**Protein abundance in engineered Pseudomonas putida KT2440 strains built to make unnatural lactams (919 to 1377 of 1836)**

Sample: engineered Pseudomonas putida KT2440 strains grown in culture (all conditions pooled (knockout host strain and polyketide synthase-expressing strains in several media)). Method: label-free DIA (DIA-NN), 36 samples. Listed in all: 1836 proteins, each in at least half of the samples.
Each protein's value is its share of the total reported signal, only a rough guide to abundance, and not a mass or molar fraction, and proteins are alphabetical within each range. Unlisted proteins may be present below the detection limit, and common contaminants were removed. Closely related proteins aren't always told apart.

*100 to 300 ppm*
gene name	protein id	description
ABFPUB_002451	ABFPUB_002451	
apt	Q88F33	Adenine phosphoribosyltransferase
astD	Q88EI4	N-succinylglutamate 5-semialdehyde dehydrogenase
bglX	Q88N13	Periplasmic beta-glucosidase
ccoP-2	Q88F41	Cbb3-type cytochrome c oxidase subunit
coq7	Q88QR1	3-demethoxyubiquinol 3-hydroxylase
dadA2	Q88CB1	D-amino acid dehydrogenase 2
dapF	Q88CF3	Diaminopimelate epimerase
darP	Q88PA9	Dual-action ribosomal maturation protein DarP
fadD2	Q88EB6	Long-chain-fatty-acid--CoA ligase
fklB-1	Q88Q14	Peptidyl-prolyl cis-trans isomerase
flgK	Q88ES2	Flagellar hook-associated protein FlgK
fmt	Q88RR2	Methionyl-tRNA formyltransferase
folP	Q88DV2	Dihydropteroate synthase
ftsE	Q88CS0	Cell division ABC transporter, ATP-binding protein FtsE
hemH	Q88PV4	Ferrochelatase
hexR	Q88P32	HTH-type transcriptional regulator HexR
hisF	Q88R41	Imidazole glycerol phosphate synthase subunit HisF
ilvA-2	Q88CN1	L-threonine dehydratase
lpd3	Q88C17	Dihydrolipoyl dehydrogenase
nadK	Q88LC3	NAD kinase
nusB	Q88QH5	Transcription antitermination protein NusB
omlA	Q88DT8	Outer membrane protein assembly factor BamE
oprQ	Q88R66	Outer membrane protein OprE3
pcnB	Q88DX1	Poly(A) polymerase I
pdxJ	Q88MY2	Pyridoxine 5'-phosphate synthase
pilH	Q88D37	Type IV pili response regulator PilH
ppiA	Q88EC5	Peptidyl-prolyl cis-trans isomerase
PP_0020	Q88RV9	Uncharacterized protein
PP_0052	Q88RS7	Metallo-beta-lactamase family protein
PP_0203	Q88RC9	Tabtoxinine-beta-lactam limiting dipeptidase, putative
PP_0333	Q88R01	Retropepsin-like aspartic endopeptidase domain-containing protein
PP_0370	Q88QW4	Acyl-CoA dehydrogenase family protein
PP_0425	Q88QR3	OsmC family protein
PP_0578	Q88QB6	Methyltransferase, putative
PP_0592	Q88QA2	Oxidoreductase, short chain dehydrogenase/reductase family
PP_0859	Q88PJ1	Carbon-nitrogen hydrolase family protein
PP_0939	Q88PB1	Carbon-nitrogen hydrolase family protein
PP_1104	Q88NV0	AotO-related protein
PP_1122	Q88NT2	OmpA family protein
PP_1232	Q88NH7	Putative beta-barrel assembly-enhancing protease
PP_1261	Q88NF1	D-isomer specific 2-hydroxyacid dehydrogenase family protein
PP_1348	Q88N67	MutT/nudix family protein/thiamine-phosphate pyrophosphorylase, putative
PP_1657	Q88MB7	MazG family protein
PP_1658	Q88MB6	Nucleoprotein/polynucleotide-associated enzyme
PP_1666	Q88MA8	DUF2066 domain-containing protein
PP_1722	Q88M52	ABC transporter, ATP-binding protein
PP_1763	Q88M12	Oxidoreductase, short chain dehydrogenase/reductase family
PP_1797	Q88LY0	HlyD family secretion protein
PP_1908	Q88LM2	Peptidase, putative
PP_1910	Q88LM0	Large ribosomal RNA subunit accumulation protein YceD
PP_2094	Q88L41	Nitrate-binding protein NasS, putative
PP_2320	Q88KH0	L,D-TPase catalytic domain-containing protein
PP_2325	Q88KG5	2-dehydropantoate 2-reductase
PP_2337	Q88KF3	Aconitate isomerase
PP_2356	Q88KD4	Phytochrome family protein, putative
PP_2680	Q88JG9	Aldehyde dehydrogenase family protein
PP_3128	Q88I73	Exopolysaccharide biosynthesis/transport protein, putative
PP_3139	Q88I62	Glycosyl transferase, group 1 family protein
PP_3148	Q88CJ7	Glutamine synthetase, putative
PP_3546	Q88H19	Sensory box histidine kinase/response regulator
PP_3622	Q88GU5	Isoquinoline 1-oxidoreductase, beta subunit, putative
PP_3785	Q88GD9	Uncharacterized protein
PP_4065	Q88FM4	3-methylcrotonyl-CoA carboxylase, beta subunit, putative
PP_4104	Q88FJ1	Glutathione S-transferase family protein
PP_4310	Q88EZ0	Hydantoin racemase, putative
PP_4315	Q88EY5	Phenazine biosynthesis protein, PhzF family
PP_4482	Q88EI1	Transcriptional regulator, AraC family
PP_4642	Q88E26	Cyclic diguanosine monophosphate-binding protein
PP_4787	Q88DN7	PhoH family protein
PP_4802	Q88DM3	UPF0250 protein PP_4802
PP_4910	Q88DB7	Histidine kinase
PP_5144	Q88CN6	NRDE family protein
PP_5252	Q88CC9	Amidohydrolase 3 domain-containing protein
PP_5324	Q88C59	Response regulator
prfC	Q88PH8	Peptide chain release factor 3
rnd	Q88E75	Ribonuclease D
rpoN	P0A171	RNA polymerase sigma-54 factor
rsmA	Q88QT6	Ribosomal RNA small subunit methyltransferase A
thiG	Q88CS6	Thiazole synthase
tpiA	Q88DV4	Triosephosphate isomerase
ubiD	Q88CG8	3-octaprenyl-4-hydroxybenzoate carboxy-lyase
waaP	Q88QZ0	Lipopolysaccharide core heptose(I) kinase
xthA	Q88IV9	Exodeoxyribonuclease III
ydiJ	Q88EH0	D-2-hydroxyglutarate dehydrogenase

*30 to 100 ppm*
gene name	accession	protein name
aapQ	Q88NB4	General amino acid ABC transporter, permease protein
ABFPUB_001127	ABFPUB_001127	
acsA2	Q88DW6	Acetyl-coenzyme A synthetase 2
algT	Q88MZ1	RNA polymerase sigma factor
algW	Q88NB1	HtrA-like protease AlgW
anmK	Q88QQ4	Anhydro-N-acetylmuramic acid kinase
anr	Q88F34	Transcriptional regulator Anr
apaH	Q88QT8	Bis(5'-nucleosyl)-tetraphosphatase, symmetrical
apeB	Q88M44	Probable M18 family aminopeptidase 2
argC2	P59308	N-acetyl-gamma-glutamyl-phosphate reductase 2
arsC-1	Q88MC8	Arsenate reductase
aruF	Q88EI2	Arginine N-succinyltransferase
atpB	Q88BW8	ATP synthase subunit a
betB	Q88CW7	Betaine aldehyde dehydrogenase
bioA	Q88D44	Adenosylmethionine-8-amino-7-oxononanoate aminotransferase
bkdA2	Q88EQ1	2-oxoisovalerate dehydrogenase, beta subunit
braF	Q88NR7	Branched-chain amino acid ABC transporter, ATP-binding protein
ccoN-1	Q88F49	Cytochrome c oxidase, cbb3-type, subunit I
cheR2	Q88ER1	Chemotaxis protein methyltransferase Cher2
chev-2	Q88L09	Chemotaxis protein CheV
cioA	Q88E17	Ubiquinol oxidase subunit I, cyanide insensitive
cmpX	Q88L48	CmpX protein
colR	Q88PE9	DNA-binding response regulator ColR
creA	Q88Q06	CreA protein
csdA	Q9Z408	Probable cysteine desulfurase
cspA-1	Q88MP8	Cold shock protein CspA
cumA	Q88P19	Multicopper oxidase
cysM	Q88MC0	Cysteine synthase
czrR-1	Q88RV0	DNA-binding response regulator CzrR
dacB	Q88L37	D-alanyl-D-alanine carboxypeptidase
dapE	Q88MP5	Succinyl-diaminopimelate desuccinylase
dbpA	Q88D75	ATP-dependent RNA helicase DbpA
dcd	Q88NV4	dCTP deaminase
def1	Q88RR1	Peptide deformylase 1
dnaE	Q88MG5	DNA-directed DNA polymerase
dppD	Q88PH1	Dipeptide ABC transporter, ATP-binding protein
dsbE	Q88EY1	Thiol:disulfide interchange protein DsbE
dsrE	Q88FT9	DsrE protein
dusA	Q88KX0	tRNA-dihydrouridine(20/20a) synthase
estB	Q88NB6	Carboxylesterase
exbD	Q88C76	Ferric siderophore transport system, inner membrane protein ExbD
fadB2x	Q88KS5	3-hydroxyacyl-CoA dehydrogenase FadB2x
fadDx	Q88KS6	Acyl-CoA ligase
fdhE	Q88QJ9	Protein FdhE homolog
flgL	Q88ES3	Flagellar hook-associated protein FlgL
fliM	Q88EU5	Flagellar motor switch protein FliM
folC	Q88LD8	Folylpolyglutamate synthetase
fruK	Q88PQ4	Phosphofructokinase
fruR	Q88PQ6	Fructose transport system repressor FruR
ftsI	Q88N82	Penicillin-binding protein 3
ftsX	Q88CS1	Cell division protein FtsX
gacA	Q88FJ6	DNA-binding response regulator GacA
gad	Q88F18	Guanine aminohydrolase
gcvH2	Q88CI8	Glycine cleavage system H protein 2
gcvP1	Q88P65	Glycine dehydrogenase (decarboxylating) 1
ggt-2	Q88E09	Gamma-glutamyltransferase
gloA	Q88GF8	Lactoylglutathione lyase
gloB	Q88FF3	Hydroxyacylglutathione hydrolase
glpK	Q88NX8	Glycerol kinase
glpR	Q88NX9	Glycerol-3-phosphate regulon repressor
gltR-2	Q88P41	DNA-binding response regulator GltR
gmhA	Q88N89	Phosphoheptose isomerase
hemF	Q88RQ6	Oxygen-dependent coproporphyrinogen-III oxidase
hemN	Q88F35	Coproporphyrinogen-III oxidase
hemO	Q88P48	Heme oxygenase
hisI	Q88D15	Phosphoribosyl-AMP cyclohydrolase
hrpB	Q88DQ1	ATP-dependent helicase HrpB
hutC	Q88CZ4	Histidine utilization repressor
ihfB	P0A128	Integration host factor subunit beta
ivd	Q88FM5	Isovaleryl-CoA dehydrogenase
kdtA	Q88D99	3-deoxy-D-manno-octulosonic-acid transferase
ldhA	Q88MC4	D-lactate dehydrogenase
lepB	Q88MY6	Signal peptidase I
lolB	Q88PX4	Outer-membrane lipoprotein LolB
lptC	Q88P97	Lipopolysaccharide export system protein LptC
lpxD	Q88MH0	UDP-3-O-acylglucosamine N-acyltransferase
mcpA	Q88KP1	Methyl-accepting chemotaxis protein McpA
mcpG	Q88N45	Methyl-accepting chemotaxis protein McpG
metN1	Q88RL5	Methionine import ATP-binding protein MetN 1
metR-1	Q88NZ0	Transcriptional activator MetR
metW	Q88CT2	Methionine biosynthesis protein
metXS	Q88CT3	Homoserine O-succinyltransferase
miaA	Q88DD2	tRNA dimethylallyltransferase
minE	Q88M43	Cell division topological specificity factor
mnmA	Q88FR9	tRNA-specific 2-thiouridylase MnmA
mnmG	Q88RW8	tRNA uridine 5-carboxymethylaminomethyl modification enzyme MnmG
moaB-1	Q88L15	Molybdenum cofactor biosynthesis protein B
moeA	Q88L14	Molybdopterin biosynthesis MoeA protein
motA	Q88EW6	Flagellar motor protein MotA
mqo3	Q88IS4	Probable malate:quinone oxidoreductase 3
mraZ	Q88N85	Transcriptional regulator MraZ
mreC	Q88PB6	Rod shape determining protein MreC
msbA	Q88D92	ATP-dependent lipid A-core flippase
msrP	Q88DZ2	Protein-methionine-sulfoxide reductase catalytic subunit MsrP
nadB	Q88MZ2	L-aspartate oxidase
nfuA	Q88KB2	Fe/S biogenesis protein NfuA
nlpD	Q88ME9	Lipoprotein NlpD
nspC	Q88IS0	Carboxynorspermidine/carboxyspermidine decarboxylase
nudE	Q88R74	ADP compound hydrolase
nuoE	Q88FH4	NADH dehydrogenase I, E subunit
nuoH	Q88FH1	NADH-quinone oxidoreductase subunit H
oprE	Q88R99	Porin E
oprG	Q88QI8	Outer membrane protein OprG
osmC	Q88RP0	Osmotically inducible protein OsmC
paaH	Q88GG9	3-hydroxybutyryl-CoA dehydrogenase
panB	Q88DW9	3-methyl-2-oxobutanoate hydroxymethyltransferase
pcaB	Q88N37	3-carboxy-cis,cis-muconate cycloisomerase
pcaR	Q88N41	Pca regulon regulatory protein
pdxB	Q88L20	Erythronate-4-phosphate dehydrogenase
petB	Q88N94	Cytochrome b
phhB	Q88EH2	Pterin-4-alpha-carbinolamine dehydratase
phoU	Q88C58	Phosphate-specific transport system accessory protein PhoU
pilJ	Q88D39	Type IV pili methyl-accepting chemotaxis transducer PilJ
PP_0002	P0A149	Uncharacterized protein PP_0002
PP_0063	Q88RR6	Lipid A biosynthesis lauroyl acyltransferase, putative
PP_0091	Q88RN8	Lipoprotein, putative
PP_0111	Q88RL8	Sco1/SenC family protein
PP_0134	Q88RJ5	BON domain-containing protein
PP_0139	Q88RJ0	Lipoprotein, putative
PP_0140	Q88RI9	Mce/MlaD domain-containing protein
PP_0163	Q88RG7	Transcriptional regulator, GntR family
PP_0167	Q88RG3	Toxin secretion ATP-binding protein
PP_0173	Q88RF7	Transcriptional factor-related protein
PP_0215	Q88RB8	Response regulator
PP_0228	Q88RA5	Serine acetyltransferase
PP_0263	Q88R71	Sigma-54 dependent response regulator
PP_0308	Q88R26	Dipeptidase, putative
PP_0321	Q88R13	L-threonine aldolase
PP_0335	Q88QZ9	Glutathione S-transferase family protein
PP_0346	Q88QY8	Heptose kinase WapQ, putative
PP_0347	Q88QY7	Serine/threonine protein kinase
PP_0430	Q88QQ8	Uncharacterized protein
PP_0500	Q88QJ2	dTDP-4-rhamnose reductase-related protein
PP_0512	Q88QI1	Lipoprotein
PP_0550	Q88QE4	NAD(P)-binding domain-containing protein
PP_0576	Q88QB8	Lipoprotein, putative
PP_0577	Q88QB7	DUF4136 domain-containing protein
PP_0580	Q88QB4	MaoC domain protein
PP_0582	Q88QB2	Thiolase family protein
PP_0591	Q88QA3	Adenine deaminase
PP_0613	Q88Q82	Amidase family protein
PP_0658	Q88Q40	Homocysteine S-methyltransferase family protein
PP_0705	Q88PZ3	DNA-3-methyladenine glycosylase
PP_0712	Q88PY6	ADP/GDP-polyphosphate phosphotransferase
PP_0742	Q88PV6	Renalase
PP_0749	Q88PU9	Uncharacterized protein
PP_0777	Q88PS1	Glutathione peroxidase
PP_0806	Q88PP2	Surface adhesion protein, putative
PP_0852	Q88PJ8	Transcriptional regulator, Cro/CI family
PP_0868	Q88PI2	Glycine betaine/carnitine/choline ABC transporter, ATP-binding protein, putative
PP_0886	Q88PG4	DUF541 domain-containing protein
PP_0914	Q88PD6	GGDEF domain protein
PP_0925	Q88PC5	Acyl-CoA dehydrogenase
PP_0983	Q88P70	LPS export ABC transporter permease LptG
PP_1013	Q88P40	Histidine kinase
PP_1066	Q88NY7	Sigma-54 dependent response regulator
PP_1068	Q88NY5	Amino acid ABC transporter, ATP-binding protein
PP_1070	Q88NY3	Amino acid ABC transporter, permease protein
PP_1143	Q88NR2	3-hydroxyisobutyrate dehydrogenase family protein
PP_1152	Q88NQ3	Membrane fusion protein, putative
PP_1202	Q88NK5	Membrane protein, putative
PP_1207	Q88NK0	HIT domain-containing protein
PP_1209	Q88NJ8	Cold-shock domain family protein
PP_1245	Q88NG4	SH3b domain-containing protein
PP_1246	Q88NG3	Conserved domain protein
PP_1262	Q88NF0	Transcriptional regulator, LysR family
PP_1274	Q88ND8	Oxidoreductase, short-chain dehydrogenase/reductase family
PP_1353	Q88N63	Small-conductance mechanosensitive channel
PP_1389	Q88N27	Oxaloacetate decarboxylase
PP_1406	Q88N10	DUF4917 domain-containing protein
PP_1486	Q88MT2	Polyamine ABC transporter, periplasmic polyamine-binding protein
PP_1487	Q88MT1	Tellurite resistance TerB family protein
PP_1499	Q88MS0	Flavohemoglobin expression-modulating QEGLA motif protein
PP_1507	Q88MR3	tRNA threonylcarbamoyladenosine biosynthesis protein TsaB
PP_1510	Q88MR0	Carboxyvinyl-carboxyphosphonate phosphorylmutase, putative
PP_1519	Q88MQ1	Lipoprotein, putative
PP_1549	Q88MM2	Transcriptional regulator, Cro/CI family
PP_1617	Q88MF4	Esterase, putative
PP_1631	Q88ME2	AMP nucleosidase
PP_1633	Q88ME0	Quorum-sensing-regulated virulence factor
PP_1720	Q88M54	Alcohol dehydrogenase, zinc-containing
PP_1738	Q88M37	Serine/threonine protein kinase
PP_1775	Q88M01	Metallo-beta-lactamase family protein
PP_1779	Q88LZ7	Lipopolysaccharide ABC export system, ATP-binding protein
PP_1790	Q88LY6	Acylneuraminate cytidylyltransferase, putative
PP_1795	Q88LY1	Uncharacterized protein
PP_1826	Q88LV1	Hydrolase, isochorismatase family
PP_1832	Q88LU5	1,2-dihydroxy-3-keto-5-methylthiopentene dioxygenase
PP_1838	Q88LT9	Sulfatase N-terminal domain-containing protein
PP_1843	Q88LT4	Magnesium/cobalt transporter, MIT family
PP_1865	Q877V8	ISPpu8, transposase
PP_1866	Q88LR3	Phospho-2-dehydro-3-deoxyheptonate aldolase, class II
PP_1874	Q88LQ5	Glutathione peroxidase
PP_1894	Q88LN5	Glutathione S-transferase family protein
PP_1918	Q88LL2	Endolytic murein transglycosylase
PP_1961	Q88LH1	Uncharacterized protein
PP_1968	Q88LG5	Transcriptional regulator, TetR family
PP_1971	Q88LG2	DUF1285 domain-containing protein
PP_1983	Q88LF0	Sensory box protein
PP_1987	Q88LE6	Methlytransferase, UbiE/COQ5 family
PP_1992	Q88LE2	Semialdehyde dehydrogenase family protein
PP_1998	Q88LD7	Cell division protein
PP_2013	Q88LC2	Calcineurin-like phosphoesterase domain-containing protein
PP_2032	Q88LA3	ATPase, putative
PP_2036	Q88L99	Dihydrodipicolinate synthase, putative
PP_2129	Q88L08	MOSC domain-containing protein
PP_2140	Q88KZ8	PasA protein
PP_2144	Q88KZ5	Transcriptional regulator, TetR family
PP_2165	Q88KX4	Response regulator
PP_2166	Q88KX3	Anti-anti-sigma factor
PP_2317	Q88KH3	ABC transporter, ATP-binding protein, putative
PP_2330	Q88KG0	ATP-grasp domain-containing protein
PP_2331	Q88KF9	Inactive transglutaminase fused to 7 transmembrane helices
PP_2380	Q88KB0	Transporter
PP_2432	Q88K59	Oxygen-insensitive NAD(P)H nitroreductase
PP_2476	Q88K17	Alcohol dehydrogenase, zinc-containing
PP_2486	Q88K07	NADH-dependent flavin oxidoreductase, Oye family
PP_2487	Q88K06	Aldehyde dehydrogenase family protein
PP_2536	Q88JW1	Glutathione S-transferase family protein
PP_2550	Q88JU7	Probable transcriptional regulatory protein PP_2550
PP_2656	Q88JJ3	Phosphate-binding protein PstS
PP_2686	Q88JG3	Transglutaminase-like superfamily domain protein
PP_2918	Q88IT1	Trehalose synthase, putative
PP_2930	Q88IR9	L-serine dehydratase, putative
PP_3087	Q88IB2	Excinuclease ABC, A subunit, putative
PP_3093	Q88IA6	Type VI secretion system baseplate subunit TssK
PP_3108	Q88I91	Rhs-related protein
PP_3126	Q88I75	Polysaccharide export protein, putative
PP_3134	Q88I67	Conserved domain protein
PP_3140	Q88I61	Glycosyl transferase, group 2 family protein
PP_3141	Q88I60	Glycosyl transferase, WecB/TagA/CpsF family
PP_3156	Q88I45	Universal stress protein family
PP_3232	Q88HX1	Acetyltransferase, GNAT family
PP_3234	Q88HW9	Heat shock protein, HSP20 family
PP_3249	Q88HV4	Oxidoreductase, putative
PP_3288	Q88HR5	Universal stress protein family
PP_3361	Q88HJ5	Aminotransferase, class III
PP_3370	Q88HI7	Oxidoreductase, aldo/keto reductase family
PP_3377	Q88HI0	2-ketogluconate transporter, putative
PP_3419	Q88HE1	Sigma-54 dependent transcriptional regulator/response regulator
PP_3440	Q88HC0	Glycosyltransferase 61 catalytic domain-containing protein
PP_3441	Q88HB9	Uncharacterized protein
PP_3484	Q88H77	Response regulator
PP_3491	Q88H70	Enoly-coenzyme A hydratase/isomerase family protein
PP_3496	Q88H65	Endoribonuclease L-PSP
PP_3506	Q88H59	Magnesium chelatase, subunit ChII
PP_3527	Q88H38	Transcriptional regulator, TetR family
PP_3569	Q88GZ6	Quinate dehydrogenase (Pyrroloquinoline-quinone), putative
PP_3585	Q88GY1	RND transporter, membrane fusion protein
PP_3603	Q88GW4	Transcriptional regulator, GntR family
PP_3691	Q88GN0	DNA helicase-related protein
PP_3720	Q88GK1	NAD(P)H quinone oxidoreductase, putative
PP_3781	Q88GE3	Oxygen-independent Coproporphyrinogen III oxidase family protein
PP_3786	Q88GD8	Aminotransferase
PP_3806	Q88GB8	Hydrolase, isochorismatase family
PP_3834	Q88G91	non-specific serine/threonine protein kinase
PP_3957	Q88FX0	Choline/carnitine/betaine transporter family protein
PP_4013	Q88FS0	MutT/nudix family protein
PP_4030	Q88FQ7	Enoyl-CoA hydratase/isomerase family protein
PP_4066	Q88FM3	Enoyl-CoA hydratase, putative
PP_4198	Q88FA0	OmpA family protein
PP_4200	Q88F98	Solute-binding protein family 3/N-terminal domain-containing protein
PP_4260	Q88F39	FixH family protein
PP_4261	Q88F38	Cation-transporting P-type ATPase
PP_4306	Q88EZ4	S-adenosylmethionine-dependent methyltransferase domain-containing protein
PP_4316	Q88EY4	D-isomer specific 2-hydroxyacid dehydrogenase family protein
PP_4362	Q88EU1	HPt domain-containing protein
PP_4364	Q88ET9	Anti-sigma F factor antagonist, putative
PP_4428	Q88EM6	Amino acid ABC transporter, periplasmic amino acid-binding protein
PP_4476	Q88EI6	Topoisomerase II
PP_4483	Q88EI0	Basic amino acid ABC transporter, ATP-binding protein
PP_4503	Q88EG2	DNA-binding response regulator
PP_4539	Q88EC7	Transcriptional regulator, LysR family
PP_4563	Q88EA3	S1 motif domain-containing protein
PP_4583	Q88E83	Peptidase, putative
PP_4594	Q88E72	Cystathionine gamma-synthase, putative
PP_4619	Q88E49	Maleylacetoacetate isomerase, putative
PP_4632	Q88E36	Oxidoreductase, short-chain dehydrogenase/reductase family
PP_4646	Q88E22	Ferredoxin--NADP+ reductase, putative
PP_4657	Q88E11	Metallopeptidase, zinc binding
PP_4692	Q88DX6	Aminotransferase, class I
PP_4761	Q88DR2	Hydrolase, haloacid dehalogenase-like family
PP_4766	Q88DQ7	ATP-dependent RNA helicase, DEAD box family
PP_4776	Q88DP7	Transcriptional regulator, AsnC family
PP_4780	Q88DP4	Acyl-CoA dehydrogenase, putative
PP_4845	Q88DI0	Branched-chain amino acid ABC transporter, ATP-binding protein, putative
PP_4846	Q88DH9	Phosphinothricin N-acetyltransferase, putative
PP_4851	Q88DH4	Phosphate starvation-inducible protein, PSIF
PP_4857	Q88DG8	Uncharacterized protein YhjG
PP_4864	Q88DG1	Branched-chain amino acid ABC transporter, ATP-binding protein
PP_4904	Q88DC3	Motility protein, MotB family
PP_4905	Q88DC2	Motility protein, MotA family
PP_4961	Q88D66	Lipoprotein, putative
PP_5006	Q88D22	Transcriptional regulator, TetR family
PP_5022	Q88D07	Amino acid ABC transporter, ATP-binding protein
PP_5037	Q88CZ2	Outer membrane lipoprotein Blc, putative
PP_5067	Q88CW3	Potassium efflux system protein KefA, putative
PP_5070	Q88CW0	ParA family protein
PP_5084	Q88CU6	Penicillin-binding protein
PP_5086	Q88CU4	Thermonuclease family protein
PP_5099	Q88CT1	DUF4426 domain-containing protein
PP_5113	Q88CR7	Predicted Zn-dependent peptidases
PP_5114	Q88CR6	Ribosomal RNA small subunit methyltransferase D
PP_5127	Q88CQ3	Ribosomal RNA large subunit methyltransferase I
PP_5154	Q88CM6	Oxidoreductase, FAD-binding, putative
PP_5175	Q88CK5	HlyD family secretion protein
PP_5201	Q88CI0	UPF0149 protein PP_5201
PP_5210	Q88CH1	Alcohol dehydrogenase, zinc-containing
PP_5229	Q88CF2	DUF484 family protein
PP_5231	Q88CF0	Hydrolase, haloacid dehalogenase-like family
PP_5232	Q88CE9	Transcriptional regulator SutA RNAP-binding domain-containing protein
PP_5273	Q88CA8	Oxidoreductase, putative
PP_5279	Q88CA2	(S)-ureidoglycine aminohydrolase cupin domain-containing protein
PP_5304	Q88C79	Lipoprotein, putative
PP_5319	Q88C64	Lipoprotein
PP_5331	Q88C52	Long-chain acyl-CoA thioester hydrolase family protein
PP_5345	Q88C38	Acetyltransferase, GNAT family
pqqB	Q88QV5	Coenzyme PQQ synthesis protein B
prfA	Q88PW5	Peptide chain release factor 1
prmA	Q88DK7	Ribosomal protein L11 methyltransferase
psd	Q88DB9	Phosphatidylserine decarboxylase proenzyme
pstS	Q88C54	Phosphate ABC transporter, periplasmic phosphate-binding protein
ptsN	Q88PA0	Phosphotransferase system, nitrogen regulatory IIA protein
queA	Q88PL8	S-adenosylmethionine:tRNA ribosyltransferase-isomerase
quiC1	Q88JU3	3-dehydroshikimate dehydratase
quiP	Q88NU6	Acyl-homoserine lactone acylase QuiP
recD	Q88DZ6	RecBCD enzyme subunit RecD
recN	Q88DU0	DNA repair protein RecN
rhlB	Q88NB7	ATP-dependent RNA helicase RhlB
ribA	Q88QH1	GTP cyclohydrolase-2
ribD	Q88QH9	Riboflavin biosynthesis protein RibD
ribF	Q88Q93	Riboflavin biosynthesis protein
rimK	Q88R85	Probable alpha-L-glutamate ligase
rimP	Q88DV5	Ribosome maturation factor RimP
rlmB	Q88DE7	23S rRNA (guanosine-2'-O-)-methyltransferase RlmB
rlmD	Q88MB9	23S rRNA (uracil(1939)-C(5))-methyltransferase RlmD
rlmJ	Q88D82	Ribosomal RNA large subunit methyltransferase J
rmd	Q88LX7	Oxidoreductase Rmd
rmlC	Q88LZ4	dTDP-4-dehydrorhamnose 3,5-epimerase
rph	Q88C89	Ribonuclease PH
rpmE	Q88CU3	Large ribosomal subunit protein bL31
rpmG	Q88CA0	Large ribosomal subunit protein bL33
rpoZ	Q88C82	DNA-directed RNA polymerase subunit omega
rsfS	Q88DL6	Ribosomal silencing factor RsfS
rsmC	Q88PT7	Ribosomal RNA small subunit methyltransferase C
rsmG	P0A124	Ribosomal RNA small subunit methyltransferase G
sbcC	Q88LB1	Exonuclease SbcC
sda-2	Q88P66	L-serine dehydratase, iron-sulfur-dependent, single chain form
secF	Q88PL4	Protein-export membrane protein SecF
selA	Q88QJ8	L-seryl-tRNA(Sec) selenium transferase
selB	Q88QJ7	Selenocysteine-specific translation elongation factor
ssb	Q88QK5	Single-stranded DNA-binding protein
sspA	Q88N92	Stringent starvation protein A
thiD	Q88DP2	Phosphomethylpyrimidine kinase
thiE	Q88DP1	Thiamine-phosphate synthase
thyA	Q88CN9	Thymidylate synthase
trkA	Q88RR4	Potassium uptake protein TrkA
trmL	Q88CX8	tRNA (cytidine(34)-2'-O)-methyltransferase
tsaC	Q88RQ9	Threonylcarbamoyl-AMP synthase
ttg2C	Q88P92	Toluene tolerance ABC transporter, periplasmic substrate-binding protein
ubiF	Q88CI4	2-octaprenyl-3-methyl-6-methoxy-1,4-benzoquinol hydroxylase
ureB	Q88J05	Urease subunit beta
ureC	Q88J04	Urease subunit alpha
uvrC	Q88FJ7	UvrABC system protein C
uvrD	Q88C31	DNA helicase
vacJ	Q88KX6	VacJ lipoprotein
vdh	Q88HJ9	Vanillin dehydrogenase
waaF	Q88QZ3	Heptosyltransferase II
wbpM	Q88LX2	Polysaccharide biosynthesis protein
wbpV	Q88LX4	UDP-sugar epimerase
wbpZ	Q88LX5	Glycosyl transferase WbpZ
wrbA	Q88MC9	NAD(P)H dehydrogenase (quinone)
xanA	Q88LZ9	Phosphomannomutase
xseA	Q88P26	Exodeoxyribonuclease 7 large subunit